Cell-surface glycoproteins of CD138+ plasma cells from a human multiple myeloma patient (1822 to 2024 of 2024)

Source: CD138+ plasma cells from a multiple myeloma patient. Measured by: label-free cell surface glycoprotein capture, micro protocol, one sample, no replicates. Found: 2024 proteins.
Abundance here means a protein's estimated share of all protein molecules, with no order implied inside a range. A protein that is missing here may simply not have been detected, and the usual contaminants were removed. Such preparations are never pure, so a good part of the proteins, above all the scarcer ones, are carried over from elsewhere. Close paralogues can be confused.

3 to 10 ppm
symbol	protein_name	annotated_in
AAAS	Aladin	nucleus and nuclear pore complex
ADD1/ADD2	Alpha-adducin	cytoplasm and cytoskeleton
ADO	2-aminoethanethiol dioxygenase	
ANKRD28	Serine/threonine-protein phosphatase 6 regulatory ankyrin repeat subunit A	nucleus and nucleoplasm
AQR	RNA helicase aquarius	nucleus and nucleoplasm
ARHGEF1	Rho guanine nucleotide exchange factor 1	cytoplasm and membrane
ARIH1	E3 ubiquitin-protein ligase ARIH1	cytoplasm and nucleus
ARL6IP4	ADP-ribosylation factor-like protein 6-interacting protein 4	nucleus and nucleolus
ASNS	Asparagine synthetase [glutamine-hydrolyzing]	
ATP13A3	Polyamine-transporting ATPase 13A3	recycling endosome membrane and early endosome membrane
ATP6V1H	V-type proton ATPase subunit H	cytoplasmic vesicle and clathrin-coated vesicle membrane
ATXN2L	Ataxin-2-like protein	membrane and cytoplasm
BAZ1B	Tyrosine-protein kinase BAZ1B	nucleus
BYSL	Bystin	cytoplasm and nucleus
C2CD2L	Phospholipid transfer protein C2CD2L	endoplasmic reticulum and cell membrane
C4BPA	C4b-binding protein alpha chain	secreted
CCAR1	Cell division cycle and apoptosis regulator protein 1	cytoplasm and perinuclear region
CD109	CD109 antigen	cell membrane
COG7	Conserved oligomeric Golgi complex subunit 7	Golgi
COX15	Heme A synthase COX15	mitochondrion
CRTAP	Cartilage-associated protein	secreted and extracellular space
CTCF	Transcriptional repressor CTCF	nucleus and nucleoplasm
CTR9	RNA polymerase-associated protein CTR9 homolog	nucleus
DDX41	Probable ATP-dependent RNA helicase DDX41	nucleus and cytoplasm
DHX36	ATP-dependent DNA/RNA helicase DHX36	nucleus and cytoplasm
DNM2	Dynamin-2	cytoplasm and cytoskeleton
ENTPD6	Ectonucleoside triphosphate diphosphohydrolase 6	Golgi and secreted
ERBIN	Erbin	cell junction and hemidesmosome
ERMP1	Endoplasmic reticulum metallopeptidase 1	endoplasmic reticulum
ERN1	Serine/threonine-protein kinase/endoribonuclease IRE1	endoplasmic reticulum
FLII	Protein flightless-1 homolog	nucleus and cytoplasm
FN3K	Fructosamine-3-kinase	
FTSJ3	pre-rRNA 2'-O-ribose RNA methyltransferase FTSJ3	nucleus and nucleolus
FUBP1	Far upstream element-binding protein 1	nucleus
FYCO1	FYVE and coiled-coil domain-containing protein 1	cytoplasmic vesicle and autophagosome
G6PD	Glucose-6-phosphate 1-dehydrogenase	cytoplasm and cytosol
GATAD2B	Transcriptional repressor p66-beta	nucleus and chromosome
GBF1	Golgi-specific brefeldin A-resistance guanine nucleotide exchange factor 1	Golgi and endoplasmic reticulum
GNL2	Nucleolar GTP-binding protein 2	nucleus and nucleolus
HSPA4	Heat shock 70 kDa protein 4	cytoplasm
ITCH	E3 ubiquitin-protein ligase Itchy homolog	cell membrane and cytoplasm
JAK1	Tyrosine-protein kinase JAK1	endomembrane system
KRI1	Protein KRI1 homolog	
LEMD3	Inner nuclear membrane protein Man1	nucleus
LIMD1	LIM domain-containing protein 1	cytoplasm and nucleus
MAP1S	Microtubule-associated protein 1S	nucleus and cytoplasm
MBD1	Methyl-CpG-binding domain protein 1	nucleus and chromosome
MCAM	Cell surface glycoprotein MUC18	membrane
MTARC2	Mitochondrial amidoxime reducing component 2	mitochondrion and peroxisome
NIBAN2	Protein Niban 2	cytoplasm and cytosol
NLRX1	NLR family member X1	mitochondrion
NOL6	Nucleolar protein 6	nucleus and nucleolus
OCIAD2	OCIA domain-containing protein 2	endosome and mitochondrion
OSBPL8	Oxysterol-binding protein-related protein 8	endoplasmic reticulum and nucleus
P3H1	Prolyl 3-hydroxylase 1	endoplasmic reticulum and secreted
PAF1	RNA polymerase II-associated factor 1 homolog	nucleus
PANK4	4'-phosphopantetheine phosphatase	cytoplasm
PCID2	PCI domain-containing protein 2	cytoplasm and nucleus
PDE12	2',5'-phosphodiesterase 12	mitochondrion
PDP1	[Pyruvate dehydrogenase [acetyl-transferring]]-phosphatase 1, mitochondrial	mitochondrion
PEX16	Peroxisomal membrane protein PEX16	peroxisome
PLCG2	1-phosphatidylinositol 4,5-bisphosphate phosphodiesterase gamma-2	membrane raft
PNKP	Bifunctional polynucleotide phosphatase/kinase	nucleus and chromosome
POLR2A	DNA-directed RNA polymerase II subunit RPB1	nucleus and cytoplasm
PRKAA1	5'-AMP-activated protein kinase catalytic subunit alpha-1	cytoplasm and nucleus
PRKCD	Protein kinase C delta type	cytoplasm and perinuclear region
PRPF38A	Pre-mRNA-splicing factor 38A	nucleus
PSMD13	26S proteasome non-ATPase regulatory subunit 13	
QSOX1	Sulfhydryl oxidase 1	Golgi and secreted
REPIN1	DNA-binding protein REPIN1	nucleus and cytoplasm
RNMT	mRNA cap guanine-N(7) methyltransferase	nucleus
RSL1D1	Ribosomal L1 domain-containing protein 1	nucleus and nucleolus
SCAF1	Splicing factor, arginine/serine-rich 19	nucleus
SHC1/SHC2	SHC-transforming protein 1	cytoplasm and cell junction
SKIC2	Superkiller complex protein 2	nucleus and cytoplasm
SLAMF1	Signaling lymphocytic activation molecule	cell membrane and secreted
SLC4A2	Anion exchange protein 2	apical cell membrane and basolateral cell membrane
SLITRK5	SLIT and NTRK-like protein 5	membrane
STRBP	Spermatid perinuclear RNA-binding protein	cytoplasm
SUN1	SUN domain-containing protein 1	nucleus
SYMPK	Symplekin	cytoplasm and cytoskeleton
TARS3	Threonine--tRNA ligase 2, cytoplasmic	cytoplasm and nucleus
THOP1	Thimet oligopeptidase	cytoplasm
TLE3/TLE2/TLE1/…	Transducin-like enhancer protein 3	nucleus
TMLHE	Trimethyllysine dioxygenase, mitochondrial	mitochondrion
TNFRSF10B	Tumor necrosis factor receptor superfamily member 10B	membrane
TRMT61B	tRNA (adenine(58)-N(1))-methyltransferase, mitochondrial	mitochondrion
TTC13	Tetratricopeptide repeat protein 13	
TUBB6	Tubulin beta-6 chain	cytoplasm and cytoskeleton
VARS2	Valine--tRNA ligase, mitochondrial	mitochondrion
ZFR	Zinc finger RNA-binding protein	nucleus and cytoplasm
ZW10	Centromere/kinetochore protein zw10 homolog	cytoplasm and endoplasmic reticulum

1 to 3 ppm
gene	description	annotated_in
ADCY7	Adenylate cyclase type 7	membrane
ADGRL3	Adhesion G protein-coupled receptor L3	cell membrane and postsynaptic cell membrane
APPL1	DCC-interacting protein 13-alpha	early endosome membrane and nucleus
ARAF	Serine/threonine-protein kinase A-Raf	
ARID1A	AT-rich interactive domain-containing protein 1A	nucleus
ASCC3	Activating signal cointegrator 1 complex subunit 3	nucleus and cytoplasm
ATM	Serine-protein kinase ATM	nucleus and cytoplasmic vesicle
BLTP1	Bridge-like lipid transfer protein family member 1	cell membrane and endoplasmic reticulum
CARS1	Cysteine--tRNA ligase, cytoplasmic	cytoplasm
CEBPZ	CCAAT/enhancer-binding protein zeta	nucleus
CLASP2	CLIP-associating protein 2	cytoplasm and cytoskeleton
CLPB	Mitochondrial disaggregase	mitochondrion
COG1	Conserved oligomeric Golgi complex subunit 1	Golgi
CPSF1	Cleavage and polyadenylation specificity factor subunit 1	nucleus and nucleoplasm
CUX1	Protein CASP	Golgi
CWC22	Pre-mRNA-splicing factor CWC22 homolog	nucleus
DCTN1	Dynactin subunit 1	cytoplasm and cytoskeleton
DDX24	ATP-dependent RNA helicase DDX24	cytoplasm and nucleus
DIDO1	Death-inducer obliterator 1	cytoplasm and nucleus
DIS3	Exosome complex exonuclease RRP44	cytoplasm and nucleus
DNAJC13	DnaJ homolog subfamily C member 13	early endosome and early endosome membrane
DOCK2	Dedicator of cytokinesis protein 2	endomembrane system and cytoplasm
DRG1	Developmentally-regulated GTP-binding protein 1	nucleus and cytoplasm
DUS3L	tRNA-dihydrouridine(47) synthase [NAD(P)(+)]-like	
ELP3	Elongator complex protein 3	cytoplasm and nucleus
EPHA2	Ephrin type-A receptor 2	cell membrane and cell projection
FCSK	L-fucose kinase	
FERMT3	Fermitin family homolog 3	cell projection and podosome
FLNA	Filamin-A	cytoplasm and cell cortex
GFM2	Ribosome-releasing factor 2, mitochondrial	mitochondrion
GGT7	Glutathione hydrolase 7	membrane
GOLGA2	Golgin subfamily A member 2	Golgi and endoplasmic reticulum
IGF1R	Insulin-like growth factor 1 receptor	cell membrane
INTS3	Integrator complex subunit 3	nucleus and cytoplasm
IPO5	Importin-5	cytoplasm and nucleus
KIF2A/KIF2B	Kinesin-like protein KIF2A	cytoplasm and cytoskeleton
MAN2B2	Epididymis-specific alpha-mannosidase	secreted
MANBA	Beta-mannosidase	lysosome
MCM6	DNA replication licensing factor MCM6	nucleus and chromosome
MTREX	Exosome RNA helicase MTR4	nucleus and nucleoplasm
MYO1C	Unconventional myosin-Ic	cytoplasm and nucleus
MYO1D	Unconventional myosin-Id	cytoplasm and perikaryon
MYO5A/MYO5C/MYO5B	Unconventional myosin-Va	
NACC1/NACC2	Nucleus accumbens-associated protein 1	nucleus and cytoplasm
NARS2	Asparaginyl-tRNA synthetase	mitochondrion
NFXL1	NF-X1-type zinc finger protein NFXL1	membrane
NOTCH2	Neurogenic locus notch homolog protein 2	cell membrane and nucleus
NUMA1	Nuclear mitotic apparatus protein 1	nucleus and nucleoplasm
OAS3	2'-5'-oligoadenylate synthase 3	cytoplasm and nucleus
OGT	UDP-N-acetylglucosamine--peptide N-acetylglucosaminyltransferase 110 kDa subunit	nucleus and cytoplasm
PDCD11	Protein RRP5 homolog	nucleus and nucleolus
PLG	Plasminogen	secreted
POGZ	Pogo transposable element with ZNF domain	nucleus and chromosome
PPP4R3A/PPP4R3B	Serine/threonine-protein phosphatase 4 regulatory subunit 3A	cytoplasm and cytoskeleton
PUM1/PUM2	Pumilio homolog 1	cytoplasm and p-body
RAB3GAP1	Rab3 GTPase-activating protein catalytic subunit	cytoplasm and endoplasmic reticulum
RAD21	Double-strand-break repair protein rad21 homolog	nucleus and chromosome
RAD50	DNA repair protein RAD50	nucleus and chromosome
RECK	Reversion-inducing cysteine-rich protein with Kazal motifs	cell membrane
RFC2	Replication factor C subunit 2	nucleus
RNF213	E3 ubiquitin-protein ligase RNF213	cytoplasm and cytosol
ROCK1	Rho-associated protein kinase 1	cytoplasm and cytoskeleton
SAMD9	Sterile alpha motif domain-containing protein 9	cytoplasm
SKIC3	Superkiller complex protein 3	cytoplasm and nucleus
SMNDC1	Survival of motor neuron-related-splicing factor 30	nucleus and cajal body
SNX27	Sorting nexin-27	early endosome membrane and cytoplasm
STAG2	Cohesin subunit SA-2	nucleus and chromosome
SUPV3L1	ATP-dependent RNA helicase SUPV3L1, mitochondrial	nucleus and mitochondrion
TAOK1/TAOK3/TAOK2	Serine/threonine-protein kinase TAO1	cytoplasm
TFIP11	Tuftelin-interacting protein 11	cytoplasm and nucleus
TPP2	Tripeptidyl-peptidase 2	cytoplasm and nucleus
TUT7	Terminal uridylyltransferase 7	cytoplasm
UBAP2	Ubiquitin-associated protein 2	nucleus and chromosome
UBE3A	Ubiquitin-protein ligase E3A	cytoplasm and nucleus
UGGT2	UDP-glucose:glycoprotein glucosyltransferase 2	endoplasmic reticulum
UTP6	U3 small nucleolar RNA-associated protein 6 homolog	nucleus and nucleolus
VPS13A	Intermembrane lipid transfer protein VPS13A	mitochondrion and endoplasmic reticulum
VPS13C	Intermembrane lipid transfer protein VPS13C	mitochondrion and lipid droplet
WDR11	WD repeat-containing protein 11	cytoplasm and cytoskeleton
WDR43	WD repeat-containing protein 43	nucleus and nucleolus
XRCC1	DNA repair protein XRCC1	nucleus and chromosome
XRN1	5'-3' exoribonuclease 1	cytoplasm
ZC3H14	Zinc finger CCCH domain-containing protein 14	nucleus and cytoplasm
ZC3H18	Zinc finger CCCH domain-containing protein 18	nucleus

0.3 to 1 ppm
gene	protein	annotated_in
AHCTF1	Protein ELYS	cytoplasm and nucleus
ARFGEF2/ARFGEF1	Brefeldin A-inhibited guanine nucleotide-exchange protein 2	cytoplasm and membrane
CD163	Scavenger receptor cysteine-rich type 1 protein M130	secreted and cell membrane
DAAM1	Disheveled-associated activator of morphogenesis 1	cytoplasm and cytoskeleton
FASN	Fatty acid synthase	cytoplasm and melanosome
GOLGA5	Golgin subfamily A member 5	Golgi
GOLGB1	Golgin subfamily B member 1	Golgi
IL6ST	Interleukin-6 receptor subunit beta	cell membrane and secreted
ITPR2/ITPR1	Inositol 1,4,5-trisphosphate-gated calcium channel ITPR2	endoplasmic reticulum and cytoplasmic vesicle
KIF13B/KIF13A	Kinesin-like protein KIF13B	cytoplasm and cytoskeleton
MSH3	DNA mismatch repair protein Msh3	
MYO18B	Unconventional myosin-XVIIIb	cytoplasm and nucleus
MYO1B	Unconventional myosin-Ib	
PBRM1	Protein polybromo-1	nucleus
PI4KA	Phosphatidylinositol 4-kinase alpha	cytoplasm and cell membrane
PLXNB1	Plexin-B1	cell membrane and secreted
PTPN3	Tyrosine-protein phosphatase non-receptor type 3	cell membrane and cytoplasm
RICTOR	Rapamycin-insensitive companion of mTOR	cell membrane and endoplasmic reticulum
SIN3A	Paired amphipathic helix protein Sin3a	nucleus and nucleolus
TENM3	Teneurin-3	cell membrane and cell projection
TTN	Titin	cytoplasm and nucleus
UBR4	E3 ubiquitin-protein ligase UBR4	cytoplasm and cytoskeleton
USP9X/USP9Y	Ubiquitin carboxyl-terminal hydrolase 9X	cytoplasm and cytosol
UTP20	Small subunit processome component 20 homolog	nucleus and nucleolus
WNT5B/WNT5A	Protein Wnt-5b	secreted and extracellular space

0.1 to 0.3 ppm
gene_name	name	annotated_in
ABCC10	ATP-binding cassette sub-family C member 10	cell membrane and basolateral cell membrane
NF1	Neurofibromin	nucleus and nucleolus